== MMT1, Methionine S-methyltransferase, Zea mays [Q8W519] ==

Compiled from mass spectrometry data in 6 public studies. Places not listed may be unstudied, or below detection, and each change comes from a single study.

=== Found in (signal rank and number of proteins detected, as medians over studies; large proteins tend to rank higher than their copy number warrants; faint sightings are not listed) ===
- root — rank 280 of 1600 (4 studies, 130 to 3500)
- root (Zea mays with Herbaspirillum seropedicae) — rank 280 of 1000 (1 study)
- leaf — rank 980 of 1500 (1 study)

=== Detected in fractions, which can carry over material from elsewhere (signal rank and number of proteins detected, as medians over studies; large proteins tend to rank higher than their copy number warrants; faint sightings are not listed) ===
- root apoplast, apoplastic fluid — rank 260 of 1200 (1 study)